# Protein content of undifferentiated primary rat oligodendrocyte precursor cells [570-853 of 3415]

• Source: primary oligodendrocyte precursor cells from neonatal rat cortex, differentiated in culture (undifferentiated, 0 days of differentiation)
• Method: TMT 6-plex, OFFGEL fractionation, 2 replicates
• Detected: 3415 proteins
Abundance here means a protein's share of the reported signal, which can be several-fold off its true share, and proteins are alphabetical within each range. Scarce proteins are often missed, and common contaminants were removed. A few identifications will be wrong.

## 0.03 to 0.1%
gene name,protein id,protein name
Abce1,D3ZD23,"ATP-binding cassette, sub-family E (OABP), member 1"
Acaca,P11497,Acetyl-CoA carboxylase 1
Acad9,B1WC61,"Complex I assembly factor ACAD9, mitochondrial"
Acadl,P15650,"Long-chain specific acyl-CoA dehydrogenase, mitochondrial"
Acat1,P17764,"Acetyl-CoA acetyltransferase, mitochondrial"
Acin1,E9PST5,Protein Acin1
Acot7,Q64559,Cytosolic acyl coenzyme A thioester hydrolase
Acox1,P07872,Peroxisomal acyl-coenzyme A oxidase 1
Actr2,Q5M7U6,Actin-related protein 2
Adk,Q64640,Adenosine kinase
Ak1,P39069,Adenylate kinase isoenzyme 1
Aldh3a2,P30839,Aldehyde dehydrogenase family 3 member A2
Aldh5a1,P51650,"Succinate-semialdehyde dehydrogenase, mitochondrial"
Aldh7a1,Q64057,Alpha-aminoadipic semialdehyde dehydrogenase
Anp32a,P49911,Acidic leucine-rich nuclear phosphoprotein 32 family member A
Anxa2,Q07936,Annexin A2
Anxa5,P14668,Annexin A5
Ap1b1,P52303,AP-1 complex subunit beta-1
Apex1,P43138,DNA repair nuclease/redox regulator APEX1
Arl6ip5,Q9ES40,PRA1 family protein 3
Arpc1b,O88656,Actin-related protein 2/3 complex subunit 1B
Atp1a2,P06686,Sodium/potassium-transporting ATPase subunit alpha-2
Atp5f1e,P29418,"ATP synthase F(1) complex subunit epsilon, mitochondrial"
Atp6v0a1,P25286,V-type proton ATPase 116 kDa subunit a 1
Atxn2l,B3DMA1,Atxn2l protein
Bcap31,Q6AY58,B-cell receptor-associated protein 31
Blvra,P46844,Biliverdin reductase A
Blvrb,B5DF65,Biliverdin reductase B (Flavin reductase (NADPH))
Bpnt1,Q9Z1N4,"3'(2'),5'-bisphosphate nucleotidase 1"
Btf3,Q5U3Y8,Transcription factor BTF3
Bub3,Q4FZS2,Budding uninhibited by benzimidazoles 3 homolog (S. cerevisiae)
Bzw2,Q9WTT7,eIF5-mimic protein 1
Cab39,D3ZJ77,"Calcium binding protein 39 (Predicted), isoform CRA_a"
Capns1,Q64537,Calpain small subunit 1
Ccar2,F1LM55,Protein Ccar2
Cdc42,Q8CFN2,Cell division control protein 42 homolog
Cdc5l,O08837,Cell division cycle 5-like protein
Celf1,Q4QQT3,CUGBP Elav-like family member 1
Cisd1,B0K020,CDGSH iron-sulfur domain-containing protein 1
Cisd2,D4AAE9,Protein Cisd2
Ckap5,F1M949,Protein Ckap5
Clasp2,Q99JD4,CLIP-associating protein 2
Clta,P08081,Clathrin light chain A
Cndp2,Q6Q0N1,Cytosolic non-specific dipeptidase
Cntn1,Q63198,Contactin-1
Comt,P22734,Catechol O-methyltransferase
Copg1,Q4AEF8,Coatomer subunit gamma-1
Cox5b,P12075,"Cytochrome c oxidase subunit 5B, mitochondrial"
Cox6c2,P11951,Cytochrome c oxidase subunit 6C-2
Cpne3,D3ZLA3,Copine 3 protein
Cpsf6,D3ZPL1,"Cleavage and polyadenylation specific factor 6, 68kDa (Predicted), isoform CRA_b"
Crk,Q63768,Adapter molecule crk
Csde1,P18395,Cold shock domain-containing protein E1
Ctnna1,Q5U302,"Catenin (Cadherin associated protein), alpha 1"
Ctnnb1,Q9WU82,Catenin beta-1
Cttn,Q66HL2,Src substrate cortactin
Dctn3,D4A1B8,Protein Dctn3
Ddx21,Q3B8Q1,Nucleolar RNA helicase 2
Dhcr7,Q9Z2Z8,7-dehydrocholesterol reductase
Dip2b,M0R4K7,Protein Dip2b
Dld,Q6P6R2,"Dihydrolipoyl dehydrogenase, mitochondrial"
Dlg1,Q62696,Disks large homolog 1
Dnaja2,O35824,DnaJ homolog subfamily A member 2
Dnajc7,G3V8B8,Dnajc7 protein
Dock7,F1LRS2,Protein Dock7
Dstn,Q7M0E3,Destrin
Dync1li2,Q62698,Cytoplasmic dynein 1 light intermediate chain 2
Ech1,Q62651,"Delta(3,5)-Delta(2,4)-dienoyl-CoA isomerase, mitochondrial"
Echs1,P14604,"Enoyl-CoA hydratase, mitochondrial"
Eef1d,Q68FR9,Elongation factor 1-delta
Ehd1,Q641Z6,EH domain-containing protein 1
Eif3d,Q6AYK8,Eukaryotic translation initiation factor 3 subunit D
Eif3h,Q6P9U8,Eukaryotic translation initiation factor 3 subunit H
Eif4a3,Q3B8Q2,Eukaryotic initiation factor 4A-III
Eif4g2,F1LN59,Protein Eif4g2
Elavl3,Q76IJ9,ELAV-like protein
Emc1,D4A994,Protein Emc1
Enoph1,Q5PPH0,Enolase-phosphatase E1
Enpp6,B0BND0,Glycerophosphocholine cholinephosphodiesterase ENPP6
Epdr1,Q5XII0,Mammalian ependymin-related protein 1
Ephx1,P07687,Epoxide hydrolase 1
Ezr,P31977,Ezrin
Farsa,Q505J8,Phenylalanine--tRNA ligase alpha subunit
Fkbp4,Q9QVC8,Peptidyl-prolyl cis-trans isomerase FKBP4
Fmnl2,M0R655,Protein Fmnl2
Fth1,P19132,Ferritin heavy chain
Fxr1,Q5XI81,RNA-binding protein FXR1
G6pdx,P05370,Glucose-6-phosphate 1-dehydrogenase
Ganab,D3ZAN3,Alpha glucosidase 2 alpha neutral subunit (Predicted)
Gart,G3V918,"Phosphoribosylglycinamide formyltransferase, isoform CRA_a"
Gde1,Q9JL55,Glycerophosphodiester phosphodiesterase 1
Glg1,Q62638,Golgi apparatus protein 1
Glrx3,Q9JLZ1,Glutaredoxin-3
Gmfb,Q63228,Glia maturation factor beta
Gnao1,P59215,Guanine nucleotide-binding protein G(o) subunit alpha
Gpd1l,D3ZAP9,Glycerol-3-phosphate dehydrogenase
Gphn,Q03555,Gephyrin
H1-5,D3ZBN0,Histone H1.5
Hadh,Q9WVK7,"Hydroxyacyl-coenzyme A dehydrogenase, mitochondrial"
Hdgf,Q8VHK7,Hepatoma-derived growth factor
Hdgfl2,Q925G1,Hepatoma-derived growth factor-related protein 2
Hdhd2,Q6AYR6,Haloacid dehalogenase-like hydrolase domain-containing protein 2
Hip1r,B5DFK5,Hip1r protein
Hist3h2bb,D3ZNZ9,Histone H2B
Hmga1,Q8K585,High mobility group protein HMG-I/HMG-Y
Hnrnpa1,P04256,Heterogeneous nuclear ribonucleoprotein A1
Hnrnph1,Q8VHV7,Heterogeneous nuclear ribonucleoprotein H
Hp1bp3,Q6P747,Heterochromatin protein 1-binding protein 3
Hsph1,Q66HA8,Heat shock protein 105 kDa
Iah1,Q711G3,Isoamyl acetate-hydrolyzing esterase 1 homolog
Impdh2,E9PU28,Inosine-5'-monophosphate dehydrogenase 2
Ipo4,D4A2D7,"Importin 4 (Predicted), isoform CRA_b"
Ist1,Q568Z6,IST1 homolog
Kif2a,F1M8L1,Kinesin-like protein
Lima1,F1LR10,LIM domain and actin-binding protein 1
Lin7c,Q792I0,Protein lin-7 homolog C
Lman1,Q62902,Protein ERGIC-53
LOC100911295,Q5U1W8,High-mobility group nucleosome binding domain 1
LOC100911683,B5DEP7,Protein LOC100360635
LOC100912917,D4AB17,Protein LOC100912917
LOC685596,B2RYS2,Cytochrome b-c1 complex subunit 7
Lrrc47,F1LT49,Protein Lrrc47
Lsm8,B2RZB6,"LSM8 homolog, U6 small nuclear RNA associated (S. cerevisiae)"
Lss,G3V998,Terpene cyclase/mutase family member
Lzic,Q5PQN7,Protein LZIC
Mag,P07722,Myelin-associated glycoprotein
Mapk8ip3,E9PSK7,C-Jun-amino-terminal kinase-interacting protein 3
Mapre1,Q66HR2,Microtubule-associated protein RP/EB family member 1
Mars,D3Z941,Protein Mars
Mat2a,P18298,S-adenosylmethionine synthase isoform type-2
Mcm3,D3ZFP4,DNA helicase
Mcm7,Q1PS21,DNA helicase
Me1,P13697,NADP-dependent malic enzyme
Me2,D3ZJH9,Malic enzyme
Mesd,Q5U2R7,LRP chaperone MESD
Mlec,Q5FVQ4,Malectin
Mri1,Q5HZE4,Methylthioribose-1-phosphate isomerase
Myh14,F1LNF0,Protein Myh14
Myl12b/Myl9,P18666,Myosin regulatory light chain 12B
Myl6,Q64119,Myosin light polypeptide 6
Myo5a,Q9QYF3,Unconventional myosin-Va
Naca,B2RYX0,Naca protein
Nap1l1,Q9Z2G8,Nucleosome assembly protein 1-like 1
Nap1l4,Q5U2Z3,Nucleosome assembly protein 1-like 4
Nckap1,P55161,Nck-associated protein 1
Ncln,Q5XIA1,BOS complex subunit NCLN
Ncstn,Q8CGU6,Nicastrin
Ndufa2,D3ZS58,NADH dehydrogenase [ubiquinone] 1 alpha subcomplex subunit 2
Ndufa9,Q5BK63,"NADH dehydrogenase [ubiquinone] 1 alpha subcomplex subunit 9, mitochondrial"
Nfasc,P97685,Neurofascin
Nqo1,P05982,NAD(P)H dehydrogenase [quinone] 1
Nudc,Q63525,Nuclear migration protein nudC
Numa1,F1LW91,Protein Numa1
Oat,P04182,"Ornithine aminotransferase, mitochondrial"
Ogdh,Q5XI78,2-oxoglutarate dehydrogenase complex component E1
Opcml,P32736,Opioid-binding protein/cell adhesion molecule
Ostf1,Q6P686,Osteoclast-stimulating factor 1
Otub1,B2RYG6,Ubiquitin thioesterase OTUB1
Padi2,P20717,Protein-arginine deiminase type-2
Pafah1b2,O35264,Platelet-activating factor acetylhydrolase IB subunit alpha2
Pafah1b3,O35263,Platelet-activating factor acetylhydrolase IB subunit alpha1
Pak2,Q64303,Serine/threonine-protein kinase PAK 2
Pcmt1,P22062,Protein-L-isoaspartate(D-aspartate) O-methyltransferase
Pcyox1,Q99ML5,Prenylcysteine oxidase 1
Pdcd6ip,Q9QZA2,Programmed cell death 6-interacting protein
Pdgfa,P28576,Platelet-derived growth factor subunit A
Pdlim5,Q62920,PDZ and LIM domain protein 5
Pebp1,P31044,Phosphatidylethanolamine-binding protein 1
Pfdn2,B0BN18,Prefoldin subunit 2
Pgam1,P25113,Phosphoglycerate mutase 1
Phldb1,D3ZNS1,Pleckstrin homology-like domain family B member 1
Pitpna,P16446,Phosphatidylinositol transfer protein alpha isoform
Plaa,P54319,Phospholipase A-2-activating protein
Pld3,Q5FVH2,5'-3' exonuclease PLD3
Pmpca,P20069,Mitochondrial-processing peptidase subunit alpha
Pnp,P85973,Purine nucleoside phosphorylase
Ppih,D3ZUZ9,Peptidyl-prolyl cis-trans isomerase
Ppp2r2a,P36876,Serine/threonine-protein phosphatase 2A 55 kDa regulatory subunit B alpha isoform
Ppp3ca,P63329,Protein phosphatase 3 catalytic subunit alpha
Prdx3,Q9Z0V6,"Thioredoxin-dependent peroxide reductase, mitochondrial"
Prkacb,P68182,cAMP-dependent protein kinase catalytic subunit beta
Prkar1a,P09456,cAMP-dependent protein kinase type I-alpha regulatory subunit
Psmb1,P18421,Proteasome subunit beta type-1
Psmb2,P40307,Proteasome subunit beta type-2
Psmb4,P34067,Proteasome subunit beta type-4
Psmb5,P28075,Proteasome subunit beta type-5
Psmb7,Q9JHW0,Proteasome subunit beta type-7
Psmc6,G3V6W6,Psmc6 protein
Psmd5,G3V8G2,"Proteasome (Prosome, macropain) 26S subunit, non-ATPase, 5 (Predicted), isoform CRA_a"
Pspc1,Q4KLH4,Paraspeckle component 1
Ptges3,P83868,Prostaglandin E synthase 3
Pura,P86252,Transcriptional activator protein Pur-alpha
Purb,Q68A21,Transcriptional regulator protein Pur-beta
Rab18,Q5EB77,Ras-related protein Rab-18
Rab5b,A1L1J8,Protein Rab5b
Ranbp2,D4A054,Protein Ranbp2
Rangap1,F1MAA5,Protein Rangap1
Rbm39,Q5BJP4,Protein LOC100910882
Rbm4b,Q64LC9,RNA-binding protein 4B
Rhoa,P61589,Transforming protein RhoA
Rpl17,P24049,Large ribosomal subunit protein uL22
Rpl18,P12001,Large ribosomal subunit protein eL18
Rpl21,P20280,Large ribosomal subunit protein eL21
Rpl23,P62832,Large ribosomal subunit protein uL14
Rpl27,P61354,Large ribosomal subunit protein eL27
Rpl29,P25886,Large ribosomal subunit protein eL29
Rpl32,P62912,Large ribosomal subunit protein eL32
Rpl35,P17078,Large ribosomal subunit protein uL29
Rpl36,P39032,Large ribosomal subunit protein eL36
Rpl36a,P83883,Large ribosomal subunit protein eL42
Rps27l,P24051,Small ribosomal subunit protein eS27-like
Rps28,P62859,Small ribosomal subunit protein eS28
Rragc,Q0D2L6,Protein Rragc
Rtcd1,Q68FS8,Protein Rtcd1
Sbds,Q5RK30,Ribosome maturation protein SBDS
Scp2,P11915,Sterol carrier protein 2
Sec13,Q5XFW8,Protein SEC13 homolog
Sec22b,Q4KM74,Vesicle-trafficking protein SEC22b
Set,Q63945,Protein SET
Sf3b1,G3V7T6,Protein Sf3b1
Sf3b2,D3ZMS1,Protein Sf3b2
Sgta,O70593,Small glutamine-rich tetratricopeptide repeat-containing protein alpha
Sh3bgrl3,B2RZ27,SH3 domain-binding glutamic acid-rich-like protein 3
Sh3glb1,Q6AYE2,Endophilin-B1
Slc3a2,Q794F9,Amino acid transporter heavy chain SLC3A2
Smarcc2,D4A510,Protein LOC685179
Smc1a,Q9Z1M9,Structural maintenance of chromosomes protein 1A
Smu1,Q99M63,WD40 repeat-containing protein SMU1
Snrnp70,B2RZ74,Protein Snrnp70
Snrpa,Q5U214,Protein Snrpa
Snx27,Q8K4V4,Sorting nexin-27
Snx5,B1H267,Sorting nexin-5
Srp68,B2RYI2,Signal recognition particle subunit SRP68
Strap,Q5XIG8,Serine-threonine kinase receptor-associated protein
Sub1,Q63396,Activated RNA polymerase II transcriptional coactivator p15
Tbca,Q6PEC1,Tubulin-specific chaperone A
Tcea1,Q4KLL0,Transcription elongation factor A protein 1
Tfrc,Q99376,Transferrin receptor protein 1
Timm44,O35094,Mitochondrial import inner membrane translocase subunit TIM44
Tjp1,F1M4A0,Protein Tjp1
Tmed10,Q63584,Transmembrane emp24 domain-containing protein 10
Tpm1,P04692,Tropomyosin alpha-1 chain
Tpm4,P09495,Tropomyosin alpha-4 chain
Tppp,D3ZQL7,Tubulin polymerization-promoting protein
Trappc3,Q5U1Z2,Trafficking protein particle complex subunit 3
Txn,P11232,Thioredoxin
Txnrd1,O89049,"Thioredoxin reductase 1, cytoplasmic"
Uap1l1,B5DEH4,Protein Uap1l1
Ube2l3,B2RZA9,Protein Ube2l3
Ube2m,D3ZNQ6,Protein Ube2m
Ubr4,Q2TL32,E3 ubiquitin-protein ligase UBR4
Ubxn1,Q499N6,UBX domain-containing protein 1
Vat1l,M0R3N4,Protein Vat1l
Vdac3,Q9R1Z0,Non-selective voltage-gated ion channel VDAC3
Vps26b,B1WBS4,Protein Vps26b
Wars1,Q6P7B0,"Tryptophan--tRNA ligase, cytoplasmic"
Xpo1,Q80U96,Exportin-1
Ywhaq,P68255,14-3-3 protein theta

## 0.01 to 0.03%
gene,accession,protein name
Acp1,P41498,Low molecular weight phosphotyrosine protein phosphatase
Acyp1,D4A6X4,Acylphosphatase
Add1,Q63028,Alpha-adducin
Bdh1,P29147,"D-beta-hydroxybutyrate dehydrogenase, mitochondrial"
Capg,Q6AYC4,Macrophage-capping protein
Ctnnbl1,Q4V8K2,Beta-catenin-like protein 1
Erh,B2RYQ5,Enhancer of rudimentary homolog
Gda,Q9WTT6,Guanine deaminase
Gpr17,Q09QM4,Uracil nucleotide/cysteinyl leukotriene receptor
Gsta3/Gsta5/Gsta2/…,P04904,Glutathione S-transferase alpha-3
Hspa2,P14659,Heat shock-related 70 kDa protein 2
Khdrbs1,Q91V33,"KH domain-containing, RNA-binding, signal transduction-associated protein 1"
Lmnb2,D3ZLC1,Protein Lmnb2
LOC100360260,Q5RJK5,"Chromobox homolog 3 (HP1 gamma homolog, Drosophila)"
Mtch2,B0BN52,Mitochondrial carrier homolog 2 (C. elegans)
Mtdh,Q9Z1W6,Protein LYRIC
Pdhx,Q7TQ85,Pdhx protein
Rab8a,P35280,Ras-related protein Rab-8A
Rpl19,P84100,Large ribosomal subunit protein eL19
Rpn2,P25235,Dolichyl-diphosphooligosaccharide--protein glycosyltransferase subunit 2
Rtraf,Q6QI16,"RNA transcription, translation and transport factor protein"
Septin9,Q9QZR6,Septin-9
Smarca5,B2RYQ9,Protein Smarca5
Snx1,Q99N27,Sorting nexin-1
Tagln,P31232,Transgelin
U2af2,F2Z3T9,Protein U2af2